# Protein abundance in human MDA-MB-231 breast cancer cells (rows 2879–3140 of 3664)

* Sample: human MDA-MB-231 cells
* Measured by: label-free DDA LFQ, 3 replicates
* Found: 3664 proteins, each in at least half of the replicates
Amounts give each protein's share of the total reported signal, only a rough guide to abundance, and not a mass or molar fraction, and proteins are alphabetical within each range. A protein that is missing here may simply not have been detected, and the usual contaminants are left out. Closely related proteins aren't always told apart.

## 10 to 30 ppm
{"gene name": "AAMDC", "protein": "Mth938 domain-containing protein"}
{"gene name": "AATF", "protein": "Protein AATF"}
{"gene name": "ACSF2", "protein": "Medium-chain acyl-CoA ligase ACSF2, mitochondrial"}
{"gene name": "ACYP1", "protein": "Acylphosphatase-1"}
{"gene name": "AKR1C2", "protein": "Aldo-keto reductase family 1 member C2"}
{"gene name": "ALPP/ALPG", "protein": "Alkaline phosphatase, placental type"}
{"gene name": "ANKRD28", "protein": "Serine/threonine-protein phosphatase 6 regulatory ankyrin repeat subunit A"}
{"gene name": "APOBEC3C", "protein": "DNA dC->dU-editing enzyme APOBEC-3C"}
{"gene name": "ASAH1", "protein": "Acid ceramidase"}
{"gene name": "ATP6AP1", "protein": "V-type proton ATPase subunit S1"}
{"gene name": "ATP6V1F", "protein": "V-type proton ATPase subunit F"}
{"gene name": "ATP6V1H", "protein": "V-type proton ATPase subunit H"}
{"gene name": "ATXN2", "protein": "Ataxin-2"}
{"gene name": "AURKB", "protein": "Aurora kinase B"}
{"gene name": "BCAT1", "protein": "Branched-chain-amino-acid aminotransferase, cytosolic"}
{"gene name": "BICD2", "protein": "Protein bicaudal D homolog 2"}
{"gene name": "BRAT1", "protein": "Integrator complex assembly factor BRAT1"}
{"gene name": "BRD4", "protein": "Bromodomain-containing protein 4"}
{"gene name": "BRK1", "protein": "Protein BRICK1"}
{"gene name": "CCDC22", "protein": "Coiled-coil domain-containing protein 22"}
{"gene name": "CCNB1", "protein": "G2/mitotic-specific cyclin-B1"}
{"gene name": "CDC34", "protein": "Ubiquitin-conjugating enzyme E2 R1"}
{"gene name": "CDKAL1", "protein": "Threonylcarbamoyladenosine tRNA methylthiotransferase"}
{"gene name": "CERT1", "protein": "Ceramide transfer protein"}
{"gene name": "CHEK1", "protein": "Serine/threonine-protein kinase Chk1"}
{"gene name": "CLGN", "protein": "Calmegin"}
{"gene name": "CLIC6", "protein": "Chloride intracellular channel protein 6"}
{"gene name": "COASY", "protein": "Bifunctional coenzyme A synthase"}
{"gene name": "COMMD3", "protein": "COMM domain-containing protein 3"}
{"gene name": "CRAT", "protein": "Carnitine O-acetyltransferase"}
{"gene name": "DBR1", "protein": "Lariat debranching enzyme"}
{"gene name": "DCUN1D1", "protein": "DCN1-like protein 1"}
{"gene name": "DIDO1", "protein": "Death-inducer obliterator 1"}
{"gene name": "EDC3", "protein": "Enhancer of mRNA-decapping protein 3"}
{"gene name": "EPS15", "protein": "Epidermal growth factor receptor substrate 15"}
{"gene name": "EXOC1", "protein": "Exocyst complex component 1"}
{"gene name": "EXOC3", "protein": "Exocyst complex component 3"}
{"gene name": "EXOC7", "protein": "Exocyst complex component 7"}
{"gene name": "FAM107B", "protein": "Protein FAM107B"}
{"gene name": "FN1", "protein": "Fibronectin"}
{"gene name": "FNTA", "protein": "Protein farnesyltransferase/geranylgeranyltransferase type-1 subunit alpha"}
{"gene name": "FRYL", "protein": "Protein furry homolog-like"}
{"gene name": "GNE", "protein": "Bifunctional UDP-N-acetylglucosamine 2-epimerase/N-acetylmannosamine kinase"}
{"gene name": "GOSR1", "protein": "Golgi SNAP receptor complex member 1"}
{"gene name": "GSDMD", "protein": "Gasdermin-D"}
{"gene name": "HELLS", "protein": "Lymphoid-specific helicase"}
{"gene name": "HIBCH", "protein": "3-hydroxyisobutyryl-CoA hydrolase, mitochondrial"}
{"gene name": "IAH1", "protein": "Isoamyl acetate-hydrolyzing esterase 1 homolog"}
{"gene name": "ICAM1", "protein": "Intercellular adhesion molecule 1"}
{"gene name": "IST1", "protein": "IST1 homolog"}
{"gene name": "JMJD6", "protein": "Bifunctional arginine demethylase and lysyl-hydroxylase JMJD6"}
{"gene name": "KDM2A", "protein": "Lysine-specific demethylase 2A"}
{"gene name": "KIF14", "protein": "Kinesin-like protein KIF14"}
{"gene name": "LAMTOR3", "protein": "Ragulator complex protein LAMTOR3"}
{"gene name": "LANCL2", "protein": "LanC-like protein 2"}
{"gene name": "LARP7", "protein": "La-related protein 7"}
{"gene name": "LCLAT1", "protein": "Lysocardiolipin acyltransferase 1"}
{"gene name": "LIG3", "protein": "DNA ligase 3"}
{"gene name": "LMAN2L", "protein": "VIP36-like protein"}
{"gene name": "LSG1", "protein": "Large subunit GTPase 1 homolog"}
{"gene name": "MAD1L1", "protein": "Mitotic spindle assembly checkpoint protein MAD1"}
{"gene name": "MAP2K4", "protein": "Dual specificity mitogen-activated protein kinase kinase 4"}
{"gene name": "MAPKAPK3", "protein": "MAP kinase-activated protein kinase 3"}
{"gene name": "MCFD2", "protein": "Multiple coagulation factor deficiency protein 2"}
{"gene name": "MCU", "protein": "Calcium uniporter protein, mitochondrial"}
{"gene name": "MRPL30", "protein": "Large ribosomal subunit protein uL30m"}
{"gene name": "MRPL48", "protein": "Large ribosomal subunit protein mL48"}
{"gene name": "MRPS6", "protein": "Small ribosomal subunit protein bS6m"}
{"gene name": "NADK2", "protein": "NAD kinase 2, mitochondrial"}
{"gene name": "NCDN", "protein": "Neurochondrin"}
{"gene name": "NDUFC2", "protein": "NADH dehydrogenase [ubiquinone] 1 subunit C2"}
{"gene name": "NIBAN1", "protein": "Protein Niban 1"}
{"gene name": "NMI", "protein": "N-myc-interactor"}
{"gene name": "NUP58", "protein": "Nucleoporin p58/p45"}
{"gene name": "NVL", "protein": "Nuclear valosin-containing protein-like"}
{"gene name": "PAK1IP1", "protein": "p21-activated protein kinase-interacting protein 1"}
{"gene name": "PCM1", "protein": "Pericentriolar material 1 protein"}
{"gene name": "PIP4K2A", "protein": "Phosphatidylinositol 5-phosphate 4-kinase type-2 alpha"}
{"gene name": "POLE4", "protein": "DNA polymerase epsilon subunit 4"}
{"gene name": "PPIL3", "protein": "Peptidyl-prolyl cis-trans isomerase-like 3"}
{"gene name": "PPM1B", "protein": "Protein phosphatase 1B"}
{"gene name": "PPP2R5C", "protein": "Serine/threonine-protein phosphatase 2A 56 kDa regulatory subunit gamma isoform"}
{"gene name": "PPP6R1", "protein": "Serine/threonine-protein phosphatase 6 regulatory subunit 1"}
{"gene name": "PRC1", "protein": "Protein regulator of cytokinesis 1"}
{"gene name": "PRKAG1", "protein": "5'-AMP-activated protein kinase subunit gamma-1"}
{"gene name": "PSMB10", "protein": "Proteasome subunit beta type-10"}
{"gene name": "PTPRF", "protein": "Receptor-type tyrosine-protein phosphatase F"}
{"gene name": "QTRT2", "protein": "Queuine tRNA-ribosyltransferase accessory subunit 2"}
{"gene name": "RAB22A", "protein": "Ras-related protein Rab-22A"}
{"gene name": "RAB43", "protein": "Ras-related protein Rab-43"}
{"gene name": "RABIF", "protein": "Guanine nucleotide exchange factor MSS4"}
{"gene name": "RBBP6", "protein": "E3 ubiquitin-protein ligase RBBP6"}
{"gene name": "RBMS1/RBMS3", "protein": "RNA-binding motif, single-stranded-interacting protein 1"}
{"gene name": "RCOR1", "protein": "REST corepressor 1"}
{"gene name": "RMDN3", "protein": "Regulator of microtubule dynamics protein 3"}
{"gene name": "RNASEH2B", "protein": "Ribonuclease H2 subunit B"}
{"gene name": "RPRD2", "protein": "Regulation of nuclear pre-mRNA domain-containing protein 2"}
{"gene name": "RRAGC/RRAGD", "protein": "Ras-related GTP-binding protein C"}
{"gene name": "RRAS2", "protein": "Ras-related protein R-Ras2"}
{"gene name": "RTF1", "protein": "RNA polymerase-associated protein RTF1 homolog"}
{"gene name": "SCAF8", "protein": "SR-related and CTD-associated factor 8"}
{"gene name": "SDSL", "protein": "Serine dehydratase-like"}
{"gene name": "SLC39A14", "protein": "Metal cation symporter ZIP14"}
{"gene name": "SMN1", "protein": "Survival motor neuron protein"}
{"gene name": "SNX27", "protein": "Sorting nexin-27"}
{"gene name": "STK4", "protein": "Serine/threonine-protein kinase 4"}
{"gene name": "STOM", "protein": "Stomatin"}
{"gene name": "STXBP1", "protein": "Syntaxin-binding protein 1"}
{"gene name": "TAMM41", "protein": "Phosphatidate cytidylyltransferase, mitochondrial"}
{"gene name": "TBC1D23", "protein": "TBC1 domain family member 23"}
{"gene name": "TGFB1I1", "protein": "Transforming growth factor beta-1-induced transcript 1 protein"}
{"gene name": "THOC5", "protein": "THO complex subunit 5"}
{"gene name": "TIMM23/TIMM23B", "protein": "Mitochondrial import inner membrane translocase subunit Tim23"}
{"gene name": "TPBG", "protein": "Trophoblast glycoprotein"}
{"gene name": "TRIM56", "protein": "E3 ubiquitin-protein ligase TRIM56"}
{"gene name": "TRMT61A", "protein": "tRNA (adenine(58)-N(1))-methyltransferase catalytic subunit TRMT61A"}
{"gene name": "TSEN15", "protein": "tRNA-splicing endonuclease subunit Sen15"}
{"gene name": "TSSC4", "protein": "U5 small nuclear ribonucleoprotein TSSC4"}
{"gene name": "TTC13", "protein": "Tetratricopeptide repeat protein 13"}
{"gene name": "TUBGCP2", "protein": "Gamma-tubulin complex component 2"}
{"gene name": "TXLNG", "protein": "Gamma-taxilin"}
{"gene name": "UBE2E1", "protein": "Ubiquitin-conjugating enzyme E2 E1"}
{"gene name": "UFSP2", "protein": "Ufm1-specific protease 2"}
{"gene name": "UQCC2", "protein": "Ubiquinol-cytochrome c reductase complex assembly factor 2"}
{"gene name": "VMP1", "protein": "Vacuole membrane protein 1"}
{"gene name": "WTAP", "protein": "Pre-mRNA-splicing regulator WTAP"}
{"gene name": "ZC3H13", "protein": "Zinc finger CCCH domain-containing protein 13"}
{"gene name": "ZC3H4", "protein": "Zinc finger CCCH domain-containing protein 4"}

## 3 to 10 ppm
{"gene": "AAK1", "description": "AP2-associated protein kinase 1"}
{"gene": "ABLIM1", "description": "Actin-binding LIM protein 1"}
{"gene": "ACBD5", "description": "Acyl-CoA-binding domain-containing protein 5"}
{"gene": "ACOT8", "description": "Acyl-coenzyme A thioesterase 8"}
{"gene": "ACSS2", "description": "Acetyl-coenzyme A synthetase, cytoplasmic"}
{"gene": "AJUBA", "description": "LIM domain-containing protein ajuba"}
{"gene": "AKT1", "description": "RAC-alpha serine/threonine-protein kinase"}
{"gene": "ALG5", "description": "Dolichyl-phosphate beta-glucosyltransferase"}
{"gene": "ANO10", "description": "Anoctamin-10"}
{"gene": "ANTXR2", "description": "Anthrax toxin receptor 2"}
{"gene": "AP1M2", "description": "AP-1 complex subunit mu-2"}
{"gene": "ARAF", "description": "Serine/threonine-protein kinase A-Raf"}
{"gene": "ARHGEF10", "description": "Rho guanine nucleotide exchange factor 10"}
{"gene": "ASF1A", "description": "Histone chaperone ASF1A"}
{"gene": "BABAM1", "description": "BRISC and BRCA1-A complex member 1"}
{"gene": "BRD2", "description": "Bromodomain-containing protein 2"}
{"gene": "BSDC1", "description": "BSD domain-containing protein 1"}
{"gene": "BTAF1", "description": "TATA-binding protein-associated factor 172"}
{"gene": "CBFB", "description": "Core-binding factor subunit beta"}
{"gene": "CBL", "description": "E3 ubiquitin-protein ligase CBL"}
{"gene": "CCNK", "description": "Cyclin-K"}
{"gene": "CD2BP2", "description": "CD2 antigen cytoplasmic tail-binding protein 2"}
{"gene": "CD99L2", "description": "CD99 antigen-like protein 2"}
{"gene": "CDC20", "description": "Cell division cycle protein 20 homolog"}
{"gene": "CHMP2B", "description": "Charged multivesicular body protein 2b"}
{"gene": "CKS2", "description": "Cyclin-dependent kinases regulatory subunit 2"}
{"gene": "COIL", "description": "Coilin"}
{"gene": "COMMD8", "description": "COMM domain-containing protein 8"}
{"gene": "CPPED1", "description": "Serine/threonine-protein phosphatase CPPED1"}
{"gene": "CRYBG1", "description": "Beta/gamma crystallin domain-containing protein 1"}
{"gene": "CRYZL1", "description": "Quinone oxidoreductase-like protein 1"}
{"gene": "CSNK1D", "description": "Casein kinase I isoform delta"}
{"gene": "CTTNBP2NL", "description": "CTTNBP2 N-terminal-like protein"}
{"gene": "CUX1", "description": "Homeobox protein cut-like 1"}
{"gene": "CWC27", "description": "Spliceosome-associated protein CWC27 homolog"}
{"gene": "CYBA", "description": "Cytochrome b-245 light chain"}
{"gene": "DBT", "description": "Lipoamide acyltransferase component of branched-chain alpha-keto acid dehydrogenase complex, mitochondrial"}
{"gene": "DDI2", "description": "Protein DDI1 homolog 2"}
{"gene": "DERL2", "description": "Derlin-2"}
{"gene": "DHRS4/DHRS4L2", "description": "Dehydrogenase/reductase SDR family member 4"}
{"gene": "DNAJC2", "description": "DnaJ homolog subfamily C member 2"}
{"gene": "DPP7", "description": "Dipeptidyl peptidase 2"}
{"gene": "EMC4", "description": "ER membrane protein complex subunit 4"}
{"gene": "ENPP1", "description": "Ectonucleotide pyrophosphatase/phosphodiesterase family member 1"}
{"gene": "EPHB2", "description": "Ephrin type-B receptor 2"}
{"gene": "ERLEC1", "description": "Endoplasmic reticulum lectin 1"}
{"gene": "EXOC8", "description": "Exocyst complex component 8"}
{"gene": "FAHD2A/FAHD2B", "description": "Oxaloacetate tautomerase FAHD2A, mitochondrial"}
{"gene": "FHIP2A", "description": "FHF complex subunit HOOK interacting protein 2A"}
{"gene": "GHITM", "description": "Growth hormone-inducible transmembrane protein"}
{"gene": "GLIPR1", "description": "Glioma pathogenesis-related protein 1"}
{"gene": "GOLGA3", "description": "Golgin subfamily A member 3"}
{"gene": "GOSR2", "description": "Golgi SNAP receptor complex member 2"}
{"gene": "GRIPAP1", "description": "GRIP1-associated protein 1"}
{"gene": "GYG1", "description": "Glycogenin-1"}
{"gene": "HMGCL", "description": "Hydroxymethylglutaryl-CoA lyase, mitochondrial"}
{"gene": "IFI35", "description": "Interferon-induced 35 kDa protein"}
{"gene": "INPPL1", "description": "Phosphatidylinositol 3,4,5-trisphosphate 5-phosphatase 2"}
{"gene": "IPO8", "description": "Importin-8"}
{"gene": "ISCU", "description": "Iron-sulfur cluster assembly enzyme ISCU"}
{"gene": "KCTD5", "description": "BTB/POZ domain-containing protein KCTD5"}
{"gene": "KDM3B", "description": "Lysine-specific demethylase 3B"}
{"gene": "KIAA1671", "description": "Uncharacterized protein KIAA1671"}
{"gene": "LIMD1", "description": "LIM domain-containing protein 1"}
{"gene": "LLGL1", "description": "Lethal(2) giant larvae protein homolog 1"}
{"gene": "MAP4K4", "description": "Mitogen-activated protein kinase kinase kinase kinase 4"}
{"gene": "MARCHF5", "description": "E3 ubiquitin-protein ligase MARCHF5"}
{"gene": "MED15", "description": "Mediator of RNA polymerase II transcription subunit 15"}
{"gene": "MGAT2", "description": "Alpha-1,6-mannosyl-glycoprotein 2-beta-N-acetylglucosaminyltransferase"}
{"gene": "MRPL47", "description": "Large ribosomal subunit protein uL29m"}
{"gene": "MSRA", "description": "Mitochondrial peptide methionine sulfoxide reductase"}
{"gene": "MTPAP", "description": "Poly(A) RNA polymerase, mitochondrial"}
{"gene": "MVK", "description": "Mevalonate kinase"}
{"gene": "MYO1E", "description": "Unconventional myosin-Ie"}
{"gene": "NAPG", "description": "Gamma-soluble NSF attachment protein"}
{"gene": "NDUFB6", "description": "NADH dehydrogenase [ubiquinone] 1 beta subcomplex subunit 6"}
{"gene": "NFIC", "description": "Nuclear factor 1 C-type"}
{"gene": "NR2C2AP", "description": "Nuclear receptor 2C2-associated protein"}
{"gene": "NTPCR", "description": "Cancer-related nucleoside-triphosphatase"}
{"gene": "NUSAP1", "description": "Nucleolar and spindle-associated protein 1"}
{"gene": "PALS2", "description": "Protein PALS2"}
{"gene": "PCID2", "description": "PCI domain-containing protein 2"}
{"gene": "PCK2", "description": "Phosphoenolpyruvate carboxykinase [GTP], mitochondrial"}
{"gene": "PEX19", "description": "Peroxisomal biogenesis factor 19"}
{"gene": "PHAX", "description": "Phosphorylated adapter RNA export protein"}
{"gene": "PLBD2", "description": "Putative phospholipase B-like 2"}
{"gene": "POLD3", "description": "DNA polymerase delta subunit 3"}
{"gene": "POLR2J/POLR2J3/POLR2J2", "description": "DNA-directed RNA polymerase II subunit RPB11-a"}
{"gene": "PRXL2A", "description": "Peroxiredoxin-like 2A"}
{"gene": "PTP4A2", "description": "Protein tyrosine phosphatase type IVA 2"}
{"gene": "RAB27A", "description": "Ras-related protein Rab-27A"}
{"gene": "RAB8B", "description": "Ras-related protein Rab-8B"}
{"gene": "RCC1L", "description": "RCC1-like G exchanging factor-like protein"}
{"gene": "REEP4", "description": "Receptor expression-enhancing protein 4"}
{"gene": "REPS1", "description": "RalBP1-associated Eps domain-containing protein 1"}
{"gene": "RETREG3", "description": "Reticulophagy regulator 3"}
{"gene": "RIPOR1", "description": "Rho family-interacting cell polarization regulator 1"}
{"gene": "RPE", "description": "Ribulose-phosphate 3-epimerase"}
{"gene": "RPP40", "description": "Ribonuclease P protein subunit p40"}
{"gene": "RRAGA", "description": "Ras-related GTP-binding protein A"}
{"gene": "SETD3", "description": "Actin-histidine N-methyltransferase"}
{"gene": "SETD7", "description": "Histone-lysine N-methyltransferase SETD7"}
{"gene": "SLC25A12", "description": "Electrogenic aspartate/glutamate antiporter SLC25A12, mitochondrial"}
{"gene": "SLC4A2", "description": "Anion exchange protein 2"}
{"gene": "SPAG5", "description": "Sperm-associated antigen 5"}
{"gene": "SPECC1", "description": "Cytospin-B"}
{"gene": "SPIN1", "description": "Spindlin-1"}
{"gene": "STRN", "description": "Striatin"}
{"gene": "STRN3", "description": "Striatin-3"}
{"gene": "SYNE2", "description": "Nesprin-2"}
{"gene": "SYNJ2BP", "description": "Synaptojanin-2-binding protein"}
{"gene": "TBK1", "description": "Serine/threonine-protein kinase TBK1"}
{"gene": "TCAF1", "description": "TRPM8 channel-associated factor 1"}
{"gene": "TCEAL4", "description": "Transcription elongation factor A protein-like 4"}
{"gene": "TIMM29", "description": "Mitochondrial import inner membrane translocase subunit Tim29"}
{"gene": "TMEM126A", "description": "Transmembrane protein 126A"}
{"gene": "TMX4", "description": "Thioredoxin-related transmembrane protein 4"}
{"gene": "TOR4A", "description": "Torsin-4A"}
{"gene": "TRIM26", "description": "Tripartite motif-containing protein 26"}
{"gene": "TRIM32", "description": "E3 ubiquitin-protein ligase TRIM32"}
{"gene": "TRMT1", "description": "tRNA (guanine(26)-N(2))-dimethyltransferase"}
{"gene": "TRMT1L", "description": "tRNA (guanine(27)-N(2))-dimethyltransferase"}
{"gene": "UBE2A", "description": "Ubiquitin-conjugating enzyme E2 A"}
{"gene": "UBQLN4", "description": "Ubiquilin-4"}
{"gene": "USP24", "description": "Ubiquitin carboxyl-terminal hydrolase 24"}
{"gene": "USP8", "description": "Ubiquitin carboxyl-terminal hydrolase 8"}
{"gene": "VAMP7", "description": "Vesicle-associated membrane protein 7"}
{"gene": "VPS37B", "description": "Vacuolar protein sorting-associated protein 37B"}
{"gene": "WAPL", "description": "Wings apart-like protein homolog"}
{"gene": "WDR11", "description": "WD repeat-containing protein 11"}
{"gene": "WDR46", "description": "WD repeat-containing protein 46"}
{"gene": "WIZ", "description": "Protein Wiz"}
{"gene": "YTHDC1", "description": "YTH domain-containing protein 1"}
{"gene": "ZFYVE16", "description": "Zinc finger FYVE domain-containing protein 16"}